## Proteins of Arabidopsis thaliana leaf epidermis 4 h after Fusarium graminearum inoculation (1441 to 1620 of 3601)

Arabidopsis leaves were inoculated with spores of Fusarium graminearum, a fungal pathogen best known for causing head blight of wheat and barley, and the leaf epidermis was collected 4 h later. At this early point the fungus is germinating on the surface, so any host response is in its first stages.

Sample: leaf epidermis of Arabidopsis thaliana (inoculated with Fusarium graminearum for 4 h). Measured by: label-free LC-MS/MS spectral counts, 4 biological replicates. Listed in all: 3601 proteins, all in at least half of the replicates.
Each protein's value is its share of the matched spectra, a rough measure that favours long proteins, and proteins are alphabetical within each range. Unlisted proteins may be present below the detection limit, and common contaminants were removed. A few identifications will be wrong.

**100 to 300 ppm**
{"symbol": "AAE5", "protein name": "Probable acyl-activating enzyme 5, peroxisomal"}
{"symbol": "ABC1K8", "protein name": "Protein ACTIVITY OF BC1 COMPLEX KINASE 8, chloroplastic"}
{"symbol": "ABCI8", "protein name": "Iron-sulfur cluster assembly SufBD family protein ABCI8, chloroplastic"}
{"symbol": "ACA11", "protein name": "Putative calcium-transporting ATPase 11, plasma membrane-type"}
{"symbol": "ACLA-1", "protein name": "ATP-citrate synthase alpha chain protein 1"}
{"symbol": "AGD7", "protein name": "ADP-ribosylation factor GTPase-activating protein AGD7"}
{"symbol": "AHASS1", "protein name": "Acetolactate synthase small subunit 1, chloroplastic"}
{"symbol": "AIR12", "protein name": "Auxin-induced in root cultures protein 12"}
{"symbol": "ALAAT2", "protein name": "Alanine aminotransferase 2, mitochondrial"}
{"symbol": "AP1M2", "protein name": "AP-1 complex subunit mu-2"}
{"symbol": "APS4", "protein name": "ATP sulfurylase 4, chloroplastic"}
{"symbol": "APY5", "protein name": "Probable apyrase 5"}
{"symbol": "At1g01800", "protein name": "NAD(P)-binding Rossmann-fold superfamily protein"}
{"symbol": "At1g05150", "protein name": "Uncharacterized TPR repeat-containing protein At1g05150"}
{"symbol": "At1g06650", "protein name": "1-aminocyclopropane-1-carboxylate oxidase homolog 3"}
{"symbol": "At1g07990", "protein name": "SIT4 phosphatase-associated family protein"}
{"symbol": "At1g16350", "protein name": "Inosine-5'-monophosphate dehydrogenase 2"}
{"symbol": "At1g28600", "protein name": "GDSL esterase/lipase At1g28600"}
{"symbol": "At1g42480", "protein name": "unknown protein"}
{"symbol": "At1g44820", "protein name": "Peptidase M20/M25/M40 family protein"}
{"symbol": "At1g54220", "protein name": "Dihydrolipoyllysine-residue acetyltransferase component 3 of pyruvate dehydrogenase complex, mitochondrial"}
{"symbol": "At1g54500", "protein name": "Rubredoxin-like superfamily protein"}
{"symbol": "At1g63010", "protein name": "SPX domain-containing membrane protein At1g63010"}
{"symbol": "At1g69510", "protein name": "cAMP-regulated phosphoprotein 19-related protein"}
{"symbol": "At1g71950", "protein name": "Proteinase inhibitor, propeptide"}
{"symbol": "At1g75680", "protein name": "Endoglucanase 10"}
{"symbol": "At2g07360", "protein name": "SH3 domain-containing protein"}
{"symbol": "At2g21960", "protein name": "unknown protein"}
{"symbol": "At2g26730", "protein name": "Probable inactive receptor kinase At2g26730"}
{"symbol": "At2g35010", "protein name": "Thioredoxin O1, mitochondrial"}
{"symbol": "At2g44230", "protein name": "Plant protein of unknown function (DUF946)"}
{"symbol": "At2g44640", "protein name": "FUNCTIONS IN: molecular_function unknown"}
{"symbol": "At2g45180", "protein name": "Bifunctional inhibitor/lipid-transfer protein/seed storage 2S albumin superfamily protein"}
{"symbol": "At3g04600", "protein name": "Tryptophan--tRNA ligase, cytoplasmic"}
{"symbol": "At3g06035", "protein name": "Uncharacterized GPI-anchored protein At3g06035"}
{"symbol": "At3g11400", "protein name": "eukaryotic translation initiation factor 3G1"}
{"symbol": "At3g27570", "protein name": "Sucrase/ferredoxin-like family protein"}
{"symbol": "At3g48460", "protein name": "GDSL esterase/lipase At3g48460"}
{"symbol": "At3g51000", "protein name": "alpha/beta-Hydrolases superfamily protein"}
{"symbol": "At3g56460", "protein name": "GroES-like zinc-binding alcohol dehydrogenase family protein"}
{"symbol": "At4g12310", "protein name": "cytochrome P450, family 706, subfamily A, polypeptide 5"}
{"symbol": "At4g13350", "protein name": "NSP (nuclear shuttle protein)-interacting GTPase"}
{"symbol": "At4g23730", "protein name": "Galactose mutarotase-like superfamily protein"}
{"symbol": "At4g32285", "protein name": "Probable clathrin assembly protein At4g32285"}
{"symbol": "At4g33360", "protein name": "NAD(P)-binding Rossmann-fold superfamily protein"}
{"symbol": "At4g33760", "protein name": "Aspartate--tRNA ligase, chloroplastic/mitochondrial"}
{"symbol": "At4g39150", "protein name": "DNAJ heat shock N-terminal domain-containing protein"}
{"symbol": "At4g39970", "protein name": "Haloacid dehalogenase-like hydrolase domain-containing protein At4g39970"}
{"symbol": "At5g04885", "protein name": "Glycosyl hydrolase family protein"}
{"symbol": "At5g16590", "protein name": "Probable inactive receptor kinase At5g16590"}
{"symbol": "At5g16730", "protein name": "WEB family protein At5g16730, chloroplastic"}
{"symbol": "At5g24490", "protein name": "30S ribosomal protein, putative"}
{"symbol": "At5g25070", "protein name": "unknown protein"}
{"symbol": "At5g38830", "protein name": "Cysteine--tRNA ligase 2, cytoplasmic"}
{"symbol": "At5g38990", "protein name": "Probable receptor-like protein kinase At5g38990"}
{"symbol": "At5g39410", "protein name": "Probable mitochondrial saccharopine dehydrogenase-like oxidoreductase At5g39410"}
{"symbol": "At5g47190", "protein name": "Large ribosomal subunit protein bL19cy"}
{"symbol": "At5g48220", "protein name": "Aldolase-type TIM barrel family protein"}
{"symbol": "At5g56260", "protein name": "Putative 4-hydroxy-4-methyl-2-oxoglutarate aldolase 3"}
{"symbol": "At5g64250", "protein name": "Aldolase-type TIM barrel family protein"}
{"symbol": "ATR1", "protein name": "NADPH--cytochrome P450 reductase 1"}
{"symbol": "ATS1", "protein name": "Glycerol-3-phosphate acyltransferase, chloroplastic"}
{"symbol": "B''ALPHA", "protein name": "Serine/threonine protein phosphatase 2A regulatory subunit B''alpha"}
{"symbol": "BCA5", "protein name": "Beta carbonic anhydrase 5, chloroplastic"}
{"symbol": "BCE2", "protein name": "Lipoamide acyltransferase component of branched-chain alpha-keto acid dehydrogenase complex, mitochondrial"}
{"symbol": "BETAA-AD", "protein name": "Beta-adaptin-like protein A"}
{"symbol": "BSK1", "protein name": "Serine/threonine-protein kinase BSK1"}
{"symbol": "CAO", "protein name": "Signal recognition particle 43 kDa protein, chloroplastic"}
{"symbol": "CAS1", "protein name": "Cycloartenol synthase"}
{"symbol": "CHL", "protein name": "Chloroplastic lipocalin"}
{"symbol": "CHUP1", "protein name": "Protein CHUP1, chloroplastic"}
{"symbol": "CLPP5", "protein name": "ATP-dependent Clp protease proteolytic subunit 5, chloroplastic"}
{"symbol": "CLPP6", "protein name": "ATP-dependent Clp protease proteolytic subunit 6, chloroplastic"}
{"symbol": "CLPR1", "protein name": "ATP-dependent Clp protease proteolytic subunit-related protein 1, chloroplastic"}
{"symbol": "CML14", "protein name": "Probable calcium-binding protein CML14"}
{"symbol": "CPK4", "protein name": "Calcium-dependent protein kinase 4"}
{"symbol": "CPN10-2", "protein name": "10 kDa chaperonin 2, chloroplastic"}
{"symbol": "CPRD49", "protein name": "GDSL esterase/lipase CPRD49"}
{"symbol": "CRK17", "protein name": "Cysteine-rich receptor-like protein kinase 17"}
{"symbol": "CSY3", "protein name": "Citrate synthase 3, peroxisomal"}
{"symbol": "CTPA2", "protein name": "Carboxyl-terminal-processing peptidase 2, chloroplastic"}
{"symbol": "CYP97B3", "protein name": "Cytochrome P450 97B3, chloroplastic"}
{"symbol": "DAPB1", "protein name": "4-hydroxy-tetrahydrodipicolinate reductase 1, chloroplastic"}
{"symbol": "DAPF", "protein name": "Diaminopimelate epimerase, chloroplastic"}
{"symbol": "DEGP8", "protein name": "Protease Do-like 8, chloroplastic"}
{"symbol": "DIT2-1", "protein name": "Dicarboxylate transporter 2.1, chloroplastic"}
{"symbol": "DJ1B", "protein name": "Protein DJ-1 homolog B"}
{"symbol": "DLD", "protein name": "D-lactate dehydrogenase [cytochrome], mitochondrial"}
{"symbol": "DPE1", "protein name": "4-alpha-glucanotransferase DPE1, chloroplastic/amyloplastic"}
{"symbol": "DVR", "protein name": "Divinyl chlorophyllide a 8-vinyl-reductase, chloroplastic"}
{"symbol": "ECH2", "protein name": "Enoyl-CoA hydratase 2, peroxisomal"}
{"symbol": "EMB2369", "protein name": "Leucine--tRNA ligase, chloroplastic/mitochondrial"}
{"symbol": "EMB2761", "protein name": "Threonine--tRNA ligase, chloroplastic/mitochondrial 2"}
{"symbol": "ENODL19", "protein name": "Early nodulin-like protein 19"}
{"symbol": "EXO70A1", "protein name": "Exocyst complex component EXO70A1"}
{"symbol": "FAH", "protein name": "Fumarylacetoacetase"}
{"symbol": "FAX1", "protein name": "Protein FATTY ACID EXPORT 1, chloroplastic"}
{"symbol": "FHY1", "protein name": "Flavin mononucleotide hydrolase 1, chloroplatic"}
{"symbol": "FKBP13", "protein name": "Peptidyl-prolyl cis-trans isomerase FKBP13, chloroplastic"}
{"symbol": "FKFBP", "protein name": "6-phosphofructo-2-kinase/fructose-2,6-bisphosphatase"}
{"symbol": "G6PD1", "protein name": "Glucose-6-phosphate 1-dehydrogenase 1, chloroplastic"}
{"symbol": "GSTL2", "protein name": "Glutathione S-transferase L2, chloroplastic"}
{"symbol": "HCF101", "protein name": "Fe-S cluster assembly factor HCF101, chloroplastic"}
{"symbol": "HEXO3", "protein name": "Beta-hexosaminidase 3"}
{"symbol": "HOP1", "protein name": "Hsp70-Hsp90 organizing protein 1"}
{"symbol": "HPR2", "protein name": "Glyoxylate/hydroxypyruvate reductase A HPR2"}
{"symbol": "IMPA1", "protein name": "Importin subunit alpha-1"}
{"symbol": "IQD32", "protein name": "Protein IQ-DOMAIN 32"}
{"symbol": "IVD", "protein name": "Isovaleryl-CoA dehydrogenase, mitochondrial"}
{"symbol": "LACS2", "protein name": "Long chain acyl-CoA synthetase 2"}
{"symbol": "MBD11", "protein name": "Methyl-CpG-binding domain-containing protein 11"}
{"symbol": "MCCA", "protein name": "Methylcrotonoyl-CoA carboxylase subunit alpha, mitochondrial"}
{"symbol": "MIK2", "protein name": "MDIS1-interacting receptor like kinase 2"}
{"symbol": "NRP1", "protein name": "Nodulin-related protein 1"}
{"symbol": "OEP37", "protein name": "Outer envelope pore protein 37, chloroplastic"}
{"symbol": "OEP61", "protein name": "Outer envelope protein 61"}
{"symbol": "OEP80", "protein name": "Outer envelope protein 80, chloroplastic"}
{"symbol": "OVA2", "protein name": "Isoleucine--tRNA ligase, chloroplastic/mitochondrial"}
{"symbol": "OVA3", "protein name": "Glutamate--tRNA ligase, chloroplastic/mitochondrial"}
{"symbol": "PAA1", "protein name": "Proteasome subunit alpha type-6-A"}
{"symbol": "PAP9", "protein name": "Probable plastid-lipid-associated protein 9, chloroplastic"}
{"symbol": "PBD1", "protein name": "Proteasome subunit beta type-2-A"}
{"symbol": "PDS5A", "protein name": "Sister chromatid cohesion protein PDS5 homolog A"}
{"symbol": "PDX13", "protein name": "Pyridoxal 5'-phosphate synthase subunit PDX1.3"}
{"symbol": "PER31", "protein name": "Peroxidase 31"}
{"symbol": "PFK7", "protein name": "ATP-dependent 6-phosphofructokinase 7"}
{"symbol": "PHB6", "protein name": "Prohibitin-6, mitochondrial"}
{"symbol": "PHOS32", "protein name": "Universal stress protein PHOS32"}
{"symbol": "PNSB1", "protein name": "Photosynthetic NDH subunit of subcomplex B 1, chloroplastic"}
{"symbol": "PNSL1", "protein name": "Photosynthetic NDH subunit of lumenal location 1, chloroplastic"}
{"symbol": "PPD4", "protein name": "PsbP domain-containing protein 4, chloroplastic"}
{"symbol": "PPL1", "protein name": "PsbP-like protein 1, chloroplastic"}
{"symbol": "PRP19B", "protein name": "Pre-mRNA-processing factor 19 homolog 2"}
{"symbol": "PYR4", "protein name": "Dihydroorotase, mitochondrial"}
{"symbol": "RABC1", "protein name": "Ras-related protein RABC1"}
{"symbol": "RABG3A", "protein name": "Ras-related protein RABG3a"}
{"symbol": "RFNR1", "protein name": "Ferredoxin--NADP reductase, root isozyme 1, chloroplastic"}
{"symbol": "RPL10", "protein name": "Large ribosomal subunit protein uL10c"}
{"symbol": "rpl2-A", "protein name": "Large ribosomal subunit protein uL2cz/uL2cy"}
{"symbol": "rpl23-A", "protein name": "Large ribosomal subunit protein uL23cz/uL23cy"}
{"symbol": "RPL24A", "protein name": "Large ribosomal subunit protein eL24z"}
{"symbol": "RPN8A", "protein name": "26S proteasome non-ATPase regulatory subunit 7 homolog A"}
{"symbol": "RPP1A", "protein name": "Large ribosomal subunit protein P1w"}
{"symbol": "RPP1C", "protein name": "Large ribosomal subunit protein P1y"}
{"symbol": "RPS10C", "protein name": "Small ribosomal subunit protein eS10x"}
{"symbol": "RPS15AA", "protein name": "Small ribosomal subunit protein uS8z/uS8w"}
{"symbol": "rps18", "protein name": "Small ribosomal subunit protein bS18c"}
{"symbol": "RPS19A", "protein name": "Small ribosomal subunit protein eS19z"}
{"symbol": "RPS3C", "protein name": "Small ribosomal subunit protein uS3x"}
{"symbol": "SBP2", "protein name": "Selenium-binding protein 2"}
{"symbol": "SCAMP3", "protein name": "Secretory carrier-associated membrane protein 3"}
{"symbol": "SCPL35", "protein name": "Serine carboxypeptidase-like 35"}
{"symbol": "SCPL49", "protein name": "Serine carboxypeptidase-like 49"}
{"symbol": "SEC8", "protein name": "Exocyst complex component SEC8"}
{"symbol": "SHM2", "protein name": "Serine hydroxymethyltransferase 2, mitochondrial"}
{"symbol": "SMT2", "protein name": "24-methylenesterol C-methyltransferase 2"}
{"symbol": "SOT12", "protein name": "Cytosolic sulfotransferase 12"}
{"symbol": "SSL5", "protein name": "Protein STRICTOSIDINE SYNTHASE-LIKE 5"}
{"symbol": "STR9", "protein name": "Rhodanese-like domain-containing protein 9, chloroplastic"}
{"symbol": "TAT", "protein name": "Tyrosine aminotransferase"}
{"symbol": "TIC22", "protein name": "Protein TIC 22, chloroplastic"}
{"symbol": "TIF3I1", "protein name": "Eukaryotic translation initiation factor 3 subunit I"}
{"symbol": "TIF4A-3", "protein name": "Eukaryotic initiation factor 4A-3"}
{"symbol": "TOPP2", "protein name": "Serine/threonine-protein phosphatase PP1 isozyme 2"}
{"symbol": "TPS5", "protein name": "Alpha,alpha-trehalose-phosphate synthase [UDP-forming] 5"}
{"symbol": "TPT", "protein name": "Triose phosphate/phosphate translocator TPT, chloroplastic"}
{"symbol": "UGD3", "protein name": "UDP-glucose 6-dehydrogenase 3"}
{"symbol": "UGT71C5", "protein name": "UDP-glycosyltransferase 71C5"}
{"symbol": "UGT74B1", "protein name": "UDP-glycosyltransferase 74B1"}
{"symbol": "UGT75D1", "protein name": "UDP-glycosyltransferase 75D1"}
{"symbol": "UXS4", "protein name": "UDP-glucuronic acid decarboxylase 4"}
{"symbol": "VAMP711", "protein name": "Vesicle-associated membrane protein 711"}
{"symbol": "VHA-F", "protein name": "V-type proton ATPase subunit F"}
{"symbol": "VPS45", "protein name": "Vacuolar protein sorting-associated protein 45 homolog"}
{"symbol": "VSR1", "protein name": "Vacuolar-sorting receptor 1"}
{"symbol": "WPP2", "protein name": "WPP domain-containing protein 2"}
{"symbol": "XI-K", "protein name": "Myosin-17"}
{"symbol": "Y3IP1", "protein name": "Ycf3-interacting protein 1, chloroplastic"}
{"symbol": "YCF54", "protein name": "Protein YCF54, chloroplastic"}
{"symbol": "YKT61", "protein name": "VAMP-like protein YKT61"}